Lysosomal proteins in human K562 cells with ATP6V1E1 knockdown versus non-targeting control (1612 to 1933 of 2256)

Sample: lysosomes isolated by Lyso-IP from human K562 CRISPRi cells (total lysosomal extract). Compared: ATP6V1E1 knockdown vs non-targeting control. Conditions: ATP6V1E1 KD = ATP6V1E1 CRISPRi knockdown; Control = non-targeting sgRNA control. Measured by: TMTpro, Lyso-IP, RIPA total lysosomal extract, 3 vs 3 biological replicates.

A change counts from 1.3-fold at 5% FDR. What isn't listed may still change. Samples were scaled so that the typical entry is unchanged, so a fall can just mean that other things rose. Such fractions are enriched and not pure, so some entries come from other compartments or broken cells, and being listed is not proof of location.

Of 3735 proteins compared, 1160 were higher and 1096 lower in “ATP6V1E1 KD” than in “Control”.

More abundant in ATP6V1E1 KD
  SLK – STE20-like serine/threonine-protein kinase [1.5×]
  AMFR – E3 ubiquitin-protein ligase AMFR [1.5×]
  PREP – Prolyl endopeptidase [1.5×]
  MFSD14A – Hippocampus abundant transcript 1 protein [1.5×]
  ELOVL6 – Very long chain fatty acid elongase 6 [1.5×]
  ARRB1 – Beta-arrestin-1 [1.5×]
  ZFPL1 – Zinc finger protein-like 1 [1.5×]
  RALGAPA1 – Ral GTPase-activating protein subunit alpha-1 [1.5×]
  PSMB1 – Proteasome subunit beta type-1 [1.5×]
  KPNA4 – Importin subunit alpha-3 [1.5×]
  CARS1 – Cysteine--tRNA ligase, cytoplasmic [1.5×]
  WASHC5 – WASH complex subunit 5 [1.5×]
  NAP1L4 – Nucleosome assembly protein 1-like 4 [1.5×]
  EPHB4 – Ephrin type-B receptor 4 [1.5×]
  NAGPA – N-acetylglucosamine-1-phosphodiester alpha-N-acetylglucosaminidase [1.5×]
  HARS1 – Histidine--tRNA ligase, cytoplasmic [1.5×]
  ICAM5 – Intercellular adhesion molecule 5 [1.5×]
  ST6GAL1 – Beta-galactoside alpha-2,6-sialyltransferase 1 [1.5×]
  FABP5 – Fatty acid-binding protein 5 [1.5×]
  PKMYT1 – Membrane-associated tyrosine- and threonine-specific cdc2-inhibitory kinase [1.5×]
  TXLNA – Alpha-taxilin [1.5×]
  PANX1 – Pannexin-1 [1.5×]
  VPS4B – Vacuolar protein sorting-associated protein 4B [1.5×]
  QPRT – Nicotinate-nucleotide pyrophosphorylase [carboxylating] [1.5×]
  TXNL1 – Thioredoxin-like protein 1 [1.5×]
  COIL – Coilin [1.5×]
  SLC1A3 – Excitatory amino acid transporter 1 [1.5×]
  ADAM17 – Disintegrin and metalloproteinase domain-containing protein 17 [1.5×]
  TMED4 – Transmembrane emp24 domain-containing protein 4 [1.5×]
  LNPK – Endoplasmic reticulum junction formation protein lunapark [1.5×]
  NENF – Neudesin [1.5×]
  LNPEP – Leucyl-cystinyl aminopeptidase [1.5×]
  UBA1 – Ubiquitin-like modifier-activating enzyme 1 [1.5×]
  DAAM1 – Disheveled-associated activator of morphogenesis 1 [1.5×]
  SEC24A – Protein transport protein Sec24A [1.5×]
  TK1 – Thymidine kinase, cytosolic [1.5×]
  PFKP – ATP-dependent 6-phosphofructokinase, platelet type [1.5×]
  CLEC16A – Protein CLEC16A [1.5×]
  NUDC – Nuclear migration protein nudC [1.5×]
  C11orf24 – Uncharacterized protein C11orf24 [1.5×]
  STOM – Stomatin [1.5×]
  MOSPD2 – Motile sperm domain-containing protein 2 [1.5×]
  CAP1 – Adenylyl cyclase-associated protein 1 [1.5×]
  SPRYD7 – SPRY domain-containing protein 7 [1.5×]
  CMBL – Carboxymethylenebutenolidase homolog [1.5×]
  SPN – Leukosialin [1.5×]
  PFDN2 – Prefoldin subunit 2 [1.5×]
  IPO11 – Importin-11 [1.5×]
  CTDSP2 – Carboxy-terminal domain RNA polymerase II polypeptide A small phosphatase 2 [1.5×]
  CCDC50 – Coiled-coil domain-containing protein 50 [1.5×]
  TMEM41B – Transmembrane protein 41B [1.5×]
  ST3GAL2 – CMP-N-acetylneuraminate-beta-galactosamide-alpha-2,3-sialyltransferase 2 [1.5×]
  PPP4R3A – Serine/threonine-protein phosphatase 4 regulatory subunit 3A [1.5×]
  CMPK1 – UMP-CMP kinase [1.5×]
  CUTA – Protein CutA [1.5×]
  LRP5 – Low-density lipoprotein receptor-related protein 5 [1.5×]
  PRKCI – Protein kinase C iota type [1.5×]
  JAK1 – Tyrosine-protein kinase JAK1 [1.5×]
  GARS1 – Glycine--tRNA ligase [1.5×]
  SLC43A1 – Large neutral amino acids transporter small subunit 3 [1.5×]
  SCAMP2 – Secretory carrier-associated membrane protein 2 [1.5×]
  TWSG1 – Twisted gastrulation protein homolog 1 [1.5×]
  PPP2R1B – Serine/threonine-protein phosphatase 2A 65 kDa regulatory subunit A beta isoform [1.5×]
  KIAA0319L – Dyslexia-associated protein KIAA0319-like protein [1.5×]
  NUFIP2 – FMR1-interacting protein NUFIP2 [1.5×]
  RANBP1 – Ran-specific GTPase-activating protein [1.5×]
  HEMGN – Hemogen [1.5×]
  CPNE1 – Copine-1 [1.5×]
  FKBP15 – FK506-binding protein 15 [1.5×]
  RFWD3 – E3 ubiquitin-protein ligase RFWD3 [1.5×]
  HSP90AB1 – Heat shock protein HSP 90-beta [1.5×]
  MGST3 – Glutathione S-transferase 3, mitochondrial [1.5×]
  KIF11 – Kinesin-like protein KIF11 [1.5×]
  MAGED2 – Melanoma-associated antigen D2 [1.5×]
  CKB – Creatine kinase B-type [1.5×]
  ABI1 – Abl interactor 1 [1.5×]
  TBCC – Tubulin-specific chaperone C [1.5×]
  HUWE1 – E3 ubiquitin-protein ligase HUWE1 [1.5×]
  SPC24 – Kinetochore protein Spc24 [1.5×]
  ZYX – Zyxin [1.5×]
  TUBB6 – Tubulin beta-6 chain [1.5×]
  RAB24 – Ras-related protein Rab-24 [1.5×]
  CLNS1A – Methylosome subunit pICln [1.5×]
  PDXK – Pyridoxal kinase [1.5×]
  SLC43A3 – Equilibrative nucleobase transporter 1 [1.5×]
  KLF1 – Krueppel-like factor 1 [1.5×]
  CHMP5 – Charged multivesicular body protein 5 [1.5×]
  DCTPP1 – dCTP pyrophosphatase 1 [1.5×]
  APOL2 – Apolipoprotein L2 [1.5×]
  TSN – Translin [1.5×]
  RIPK1 – Receptor-interacting serine/threonine-protein kinase 1 [1.5×]
  UBA6 – Ubiquitin-like modifier-activating enzyme 6 [1.5×]
  PPA1 – Inorganic pyrophosphatase [1.5×]
  VPS25 – Vacuolar protein-sorting-associated protein 25 [1.5×]
  ABHD5 – 1-acylglycerol-3-phosphate O-acyltransferase ABHD5 [1.5×]
  FTL – Ferritin light chain [1.5×]
  HSPA6 – Heat shock 70 kDa protein 6 [1.5×]
  MTHFD1 – C-1-tetrahydrofolate synthase, cytoplasmic [1.5×]
  TXN – Thioredoxin [1.5×]
  AKR1A1 – Aldo-keto reductase family 1 member A1 [1.5×]
  SEC31A – Protein transport protein Sec31A [1.5×]
  LRRC8E – Volume-regulated anion channel subunit LRRC8E [1.5×]
  AUP1 – Lipid droplet-regulating VLDL assembly factor AUP1 [1.5×]
  PSAT1 – Phosphoserine aminotransferase [1.5×]
  TOR1AIP2 – Torsin-1A-interacting protein 2 [1.5×]
  FUNDC2 – FUN14 domain-containing protein 2 [1.5×]
  EEF1A1P5 – Putative elongation factor 1-alpha-like 3 [1.5×]
  ARFRP1 – ADP-ribosylation factor-related protein 1 [1.5×]
  AHSA1 – Activator of 90 kDa heat shock protein ATPase homolog 1 [1.5×]
  OLA1 – Obg-like ATPase 1 [1.4×]
  TRPM4 – Transient receptor potential cation channel subfamily M member 4 [1.4×]
  GFUS – GDP-L-fucose synthase [1.4×]
  PAFAH1B3 – Platelet-activating factor acetylhydrolase IB subunit alpha1 [1.4×]
  HSPA1A – Heat shock 70 kDa protein 1A [1.4×]
  PRKCB – Protein kinase C beta type [1.4×]
  CAB39 – Calcium-binding protein 39 [1.4×]
  RNF11 – RING finger protein 11 [1.4×]
  RELA – Transcription factor p65 [1.4×]
  IPO5 – Importin-5 [1.4×]
  KIDINS220 – Kinase D-interacting substrate of 220 kDa [1.4×]
  EEF2 – Elongation factor 2 [1.4×]
  SLC39A1 – Zinc transporter ZIP1 [1.4×]
  BCAP31 – B-cell receptor-associated protein 31 [1.4×]
  SLC12A7 – Solute carrier family 12 member 7 [1.4×]
  ZDHHC18 – Palmitoyltransferase ZDHHC18 [1.4×]
  STIM1 – Stromal interaction molecule 1 [1.4×]
  RAB6D – Ras-related protein Rab-6D [1.4×]
  DLGAP5 – Disks large-associated protein 5 [1.4×]
  PI4K2B – Phosphatidylinositol 4-kinase type 2-beta [1.4×]
  SIL1 – Nucleotide exchange factor SIL1 [1.4×]
  LRBA – Lipopolysaccharide-responsive and beige-like anchor protein [1.4×]
  VPS4A – Vacuolar protein sorting-associated protein 4A [1.4×]
  CCT8 – T-complex protein 1 subunit theta [1.4×]
  VAMP1 – Vesicle-associated membrane protein 1 [1.4×]
  ASMTL – Probable bifunctional dTTP/UTP pyrophosphatase/methyltransferase protein [1.4×]
  VAMP8 – Vesicle-associated membrane protein 8 [1.4×]
  SCP2 – Sterol carrier protein 2 [1.4×]
  CCDC22 – Coiled-coil domain-containing protein 22 [1.4×]
  SLC40A1 – Ferroportin [1.4×]
  GSR – Glutathione reductase, mitochondrial [1.4×]
  GOLGA7B – Golgin subfamily A member 7B [1.4×]
  THOP1 – Thimet oligopeptidase [1.4×]
  NUP214 – Nuclear pore complex protein Nup214 [1.4×]
  PRKCA – Protein kinase C alpha type [1.4×]
  MICB – MHC class I polypeptide-related sequence B [1.4×]
  GLRX3 – Glutaredoxin-3 [1.4×]
  TOMM34 – Mitochondrial import receptor subunit TOM34 [1.4×]
  TMX1 – Thioredoxin-related transmembrane protein 1 [1.4×]
  EPHX2 – Bifunctional epoxide hydrolase 2 [1.4×]
  RPS6KA3 – Ribosomal protein S6 kinase alpha-3 [1.4×]
  SLC12A2 – Solute carrier family 12 member 2 [1.4×]
  ANKMY2 – Ankyrin repeat and MYND domain-containing protein 2 [1.4×]
  WDR87 – WD repeat-containing protein 87 [1.4×]
  SNX3 – Sorting nexin-3 [1.4×]
  SLC39A7 – Zinc transporter SLC39A7 [1.4×]
  CUX1 – Homeobox protein cut-like 1 [1.4×]
  CHST2 – Carbohydrate sulfotransferase 2 [1.4×]
  GALNT4 – Polypeptide N-acetylgalactosaminyltransferase 4 [1.4×]
  BPNT1 – 3'(2'),5'-bisphosphate nucleotidase 1 [1.4×]
  PFAS – Phosphoribosylformylglycinamidine synthase [1.4×]
  CLIC1 – Chloride intracellular channel protein 1 [1.4×]
  CHMP4B – Charged multivesicular body protein 4b [1.4×]

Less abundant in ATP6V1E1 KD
  VPS18 – Vacuolar protein sorting-associated protein 18 homolog [1.6×]
  CAPRIN1 – Caprin-1 [1.6×]
  GRWD1 – Glutamate-rich WD repeat-containing protein 1 [1.6×]
  LEMD3 – Inner nuclear membrane protein Man1 [1.6×]
  SNRPE – Small nuclear ribonucleoprotein E [1.6×]
  PI4KA – Phosphatidylinositol 4-kinase alpha [1.6×]
  UPF3B – Regulator of nonsense transcripts 3B [1.6×]
  TPD52L2 – Tumor protein D54 [1.6×]
  MORF4L2 – Mortality factor 4-like protein 2 [1.6×]
  SIDT2 – SID1 transmembrane family member 2 [1.6×]
  DMTN – Dematin [1.5×]
  ARPC3 – Actin-related protein 2/3 complex subunit 3 [1.5×]
  MSI2 – RNA-binding protein Musashi homolog 2 [1.5×]
  RGS19 – Regulator of G-protein signaling 19 [1.5×]
  NDUFS7 – NADH dehydrogenase [ubiquinone] iron-sulfur protein 7, mitochondrial [1.5×]
  ABCF2 – ATP-binding cassette sub-family F member 2 [1.5×]
  GRPEL2 – GrpE protein homolog 2, mitochondrial [1.5×]
  GTPBP2 – GTP-binding protein 2 [1.5×]
  FHL3 – Four and a half LIM domains protein 3 [1.5×]
  VPS33A – Vacuolar protein sorting-associated protein 33A [1.5×]
  TFB1M – Dimethyladenosine transferase 1, mitochondrial [1.5×]
  SRP14 – Signal recognition particle 14 kDa protein [1.5×]
  NDUFA2 – NADH dehydrogenase [ubiquinone] 1 alpha subcomplex subunit 2 [1.5×]
  YME1L1 – ATP-dependent zinc metalloprotease YME1L1 [1.5×]
  NDUFV1 – NADH dehydrogenase [ubiquinone] flavoprotein 1, mitochondrial [1.5×]
  EFR3A – Protein EFR3 homolog A [1.5×]
  COA6 – Cytochrome c oxidase assembly factor 6 homolog [1.5×]
  CCZ1 – Vacuolar fusion protein CCZ1 homolog [1.5×]
  VPS11 – Vacuolar protein sorting-associated protein 11 homolog [1.5×]
  PCK2 – Phosphoenolpyruvate carboxykinase [GTP], mitochondrial [1.5×]
  VPS16 – Vacuolar protein sorting-associated protein 16 homolog [1.5×]
  RMC1 – Regulator of MON1-CCZ1 complex [1.5×]
  EPPK1 – Epiplakin [1.5×]
  ZFP91 – E3 ubiquitin-protein ligase ZFP91 [1.5×]
  RPL22 – Large ribosomal subunit protein eL22 [1.5×]
  MAGEB1 – Melanoma-associated antigen B1 [1.5×]
  LAMA5 – Laminin subunit alpha-5 [1.5×]
  TRIM41 – E3 ubiquitin-protein ligase TRIM41 [1.5×]
  FRG1 – Protein FRG1 [1.5×]
  HAT1 – Histone acetyltransferase type B catalytic subunit [1.5×]
  ACTR3 – Actin-related protein 3 [1.5×]
  RBM14 – RNA-binding protein 14 [1.5×]
  SDHA – Succinate dehydrogenase [ubiquinone] flavoprotein subunit, mitochondrial [1.5×]
  METTL13 – eEF1A lysine and N-terminal methyltransferase [1.5×]
  STX3 – Syntaxin-3 [1.5×]
  MYH9 – Myosin-9 [1.5×]
  EFTUD2 – 116 kDa U5 small nuclear ribonucleoprotein component [1.5×]
  CFAP20 – Cilia- and flagella-associated protein 20 [1.5×]
  FASTKD2 – FAST kinase domain-containing protein 2, mitochondrial [1.5×]
  RPS8 – Small ribosomal subunit protein eS8 [1.5×]
  LIG3 – DNA ligase 3 [1.5×]
  NRAS – GTPase NRas [1.5×]
  MIX23 – Protein MIX23 [1.5×]
  NSUN2 – RNA cytosine C(5)-methyltransferase NSUN2 [1.5×]
  RNF167 – E3 ubiquitin-protein ligase RNF167 [1.5×]
  COX15 – Heme A synthase COX15 [1.5×]
  NDUFAF4 – NADH dehydrogenase [ubiquinone] 1 alpha subcomplex assembly factor 4 [1.5×]
  STXBP2 – Syntaxin-binding protein 2 [1.5×]
  GGT2P – Inactive glutathione hydrolase 2 [1.5×]
  PNO1 – RNA-binding protein PNO1 [1.5×]
  MRPS34 – Small ribosomal subunit protein mS34 [1.5×]
  LANCL1 – Glutathione S-transferase LANCL1 [1.5×]
  CDK9 – Cyclin-dependent kinase 9 [1.5×]
  LSM14B – Protein LSM14 homolog B [1.5×]
  MAPK8IP3 – C-Jun-amino-terminal kinase-interacting protein 3 [1.5×]
  MRPS14 – Small ribosomal subunit protein uS14m [1.5×]
  TMA16 – Translation machinery-associated protein 16 [1.5×]
  PACSIN3 – Protein kinase C and casein kinase substrate in neurons protein 3 [1.5×]
  GLS – Glutaminase kidney isoform, mitochondrial [1.5×]
  TSR1 – Pre-rRNA-processing protein TSR1 homolog [1.5×]
  GLE1 – mRNA export factor GLE1 [1.5×]
  ALDH2 – Aldehyde dehydrogenase, mitochondrial [1.5×]
  ANKRD27 – Ankyrin repeat domain-containing protein 27 [1.5×]
  SOD1 – Superoxide dismutase [Cu-Zn] [1.5×]
  THAP5 – THAP domain-containing protein 5 [1.5×]
  CLINT1 – Clathrin interactor 1 [1.5×]
  DDX4 – Probable ATP-dependent RNA helicase DDX4 [1.5×]
  PELO – Protein pelota homolog [1.5×]
  ARL15 – ADP-ribosylation factor-like protein 15 [1.5×]
  STXBP1 – Syntaxin-binding protein 1 [1.5×]
  CD63 – CD63 antigen [1.5×]
  TRIP12 – E3 ubiquitin-protein ligase TRIP12 [1.5×]
  STXBP5 – Syntaxin-binding protein 5 [1.5×]
  ARL4A – ADP-ribosylation factor-like protein 4A [1.5×]
  KIFC1 – Kinesin-like protein KIFC1 [1.5×]
  TBCB – Tubulin-folding cofactor B [1.5×]
  EXOC8 – Exocyst complex component 8 [1.5×]
  EXOC2 – Exocyst complex component 2 [1.5×]
  SNRPB2 – U2 small nuclear ribonucleoprotein B'' [1.5×]
  PIP4K2B – Phosphatidylinositol 5-phosphate 4-kinase type-2 beta [1.5×]
  SNX11 – Sorting nexin-11 [1.5×]
  ARPC2 – Actin-related protein 2/3 complex subunit 2 [1.5×]
  MSN – Moesin [1.5×]
  SLIRP – SRA stem-loop-interacting RNA-binding protein, mitochondrial [1.5×]
  PRPF31 – U4/U6 small nuclear ribonucleoprotein Prp31 [1.5×]
  DOCK11 – Dedicator of cytokinesis protein 11 [1.5×]
  TRIAP1 – TP53-regulated inhibitor of apoptosis 1 [1.5×]
  G3BP1 – Ras GTPase-activating protein-binding protein 1 [1.4×]
  SART3 – Spliceosome associated factor 3, U4/U6 recycling protein [1.4×]
  DYNC1H1 – Cytoplasmic dynein 1 heavy chain 1 [1.4×]
  MRPS5 – Small ribosomal subunit protein uS5m [1.4×]
  PKP3 – Plakophilin-3 [1.4×]
  DOCK8 – Dedicator of cytokinesis protein 8 [1.4×]
  ARHGEF2 – Rho guanine nucleotide exchange factor 2 [1.4×]
  EIF6 – Eukaryotic translation initiation factor 6 [1.4×]
  GRK6 – G protein-coupled receptor kinase 6 [1.4×]
  RAB22A – Ras-related protein Rab-22A [1.4×]
  C2CD5 – C2 domain-containing protein 5 [1.4×]
  DCTN1 – Dynactin subunit 1 [1.4×]
  COA7 – Cytochrome c oxidase assembly factor 7 [1.4×]
  LYAR – Cell growth-regulating nucleolar protein [1.4×]
  POLRMT – DNA-directed RNA polymerase, mitochondrial [1.4×]
  ELOB – Elongin-B [1.4×]
  TMEM104 – Transmembrane protein 104 [1.4×]
  ATP6V0C – V-type proton ATPase 16 kDa proteolipid subunit c [1.4×]
  NDUFS2 – NADH dehydrogenase [ubiquinone] iron-sulfur protein 2, mitochondrial [1.4×]
  NECAP2 – Adaptin ear-binding coat-associated protein 2 [1.4×]
  MICU1 – Calcium uptake protein 1, mitochondrial [1.4×]
  RFC3 – Replication factor C subunit 3 [1.4×]
  RDH13 – Retinol dehydrogenase 13 [1.4×]
  DOCK7 – Dedicator of cytokinesis protein 7 [1.4×]
  NDUFS4 – NADH dehydrogenase [ubiquinone] iron-sulfur protein 4, mitochondrial [1.4×]
  BYSL – Bystin [1.4×]
  MRPL40 – Large ribosomal subunit protein mL40 [1.4×]
  CPSF4 – Cleavage and polyadenylation specificity factor subunit 4 [1.4×]
  CMC2 – COX assembly mitochondrial protein 2 homolog [1.4×]
  DCTN3 – Dynactin subunit 3 [1.4×]
  MICALL2 – MICAL-like protein 2 [1.4×]
  ARHGAP17 – Rho GTPase-activating protein 17 [1.4×]
  SLC11A2 – Natural resistance-associated macrophage protein 2 [1.4×]
  ACTL6A – Actin-like protein 6A [1.4×]
  PIK3R4 – Phosphoinositide 3-kinase regulatory subunit 4 [1.4×]
  RAD50 – DNA repair protein RAD50 [1.4×]
  MON1B – Vacuolar fusion protein MON1 homolog B [1.4×]
  MCOLN1 – Mucolipin-1 [1.4×]
  NDUFA12 – NADH dehydrogenase [ubiquinone] 1 alpha subcomplex subunit 12 [1.4×]
  SCO2 – Protein SCO2 homolog, mitochondrial [1.4×]
  ENDOG – Endonuclease G, mitochondrial [1.4×]
  UTP11 – Probable U3 small nucleolar RNA-associated protein 11 [1.4×]
  MRPS6 – Small ribosomal subunit protein bS6m [1.4×]
  BECN1 – Beclin-1 [1.4×]
  PLXNA1 – Plexin-A1 [1.4×]
  PTCD1 – Pentatricopeptide repeat-containing protein 1, mitochondrial [1.4×]
  ETFDH – Electron transfer flavoprotein-ubiquinone oxidoreductase, mitochondrial [1.4×]
  MRPS26 – Small ribosomal subunit protein mS26 [1.4×]
  GRSF1 – G-rich sequence factor 1 [1.4×]
  EZR – Ezrin [1.4×]
  NUP133 – Nuclear pore complex protein Nup133 [1.4×]
  SKA1 – SKA complex subunit 1 [1.4×]
  RAB23 – Ras-related protein Rab-23 [1.4×]
  FXR2 – RNA-binding protein FXR2 [1.4×]
  HOMER3 – Homer protein homolog 3 [1.4×]
  UBE2I – SUMO-conjugating enzyme UBC9 [1.4×]
  GGT1 – Glutathione hydrolase 1 proenzyme [1.4×]
  ACTR10 – Actin-related protein 10 [1.4×]
  SLC49A4 – Solute carrier family 49 member 4 [1.4×]
  PWWP3A – PWWP domain-containing DNA repair factor 3A [1.4×]
  RRP36 – Ribosomal RNA processing protein 36 homolog [1.4×]
  MYH11 – Myosin-11 [1.4×]
  CHCHD4 – Mitochondrial intermembrane space import and assembly protein 40 [1.4×]